## PF3D7_1319800 – Uncharacterized protein, Plasmodium falciparum

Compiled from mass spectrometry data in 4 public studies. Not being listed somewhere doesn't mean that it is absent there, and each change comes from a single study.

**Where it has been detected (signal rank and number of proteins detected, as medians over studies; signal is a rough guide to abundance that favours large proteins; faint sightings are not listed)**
  gametocytes: #620 of 4300 (1 study)
  stage V gametocytes: #820 of 2300 (1 study)
  cultured cells: #1200 of 4100 (1 study)

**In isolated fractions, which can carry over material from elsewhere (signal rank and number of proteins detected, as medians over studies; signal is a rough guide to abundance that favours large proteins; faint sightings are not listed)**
  gametocytes, 25-35% sucrose fraction: #180 of 1600 (1 study)
  gametocytes, 45-60% sucrose fraction: #230 of 1700 (1 study)

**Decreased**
  GD1 knockout vs wild type, day 3 [Plasmodium falciparum gametocytes in cultured human red blood cells]: 1.9-fold (n=5)
  GD1 knockout vs wild type, day 5 [Plasmodium falciparum gametocytes in cultured human red blood cells]: 1.5-fold (n=5)

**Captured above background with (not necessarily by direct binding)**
  Pfs230-FLAG pull-down vs wild-type (untagged) pull-down [anti-FLAG pull-downs from stage V gametocytes of Plasmodium falciparum NF54/iGP2]: 2.9-fold (n=3)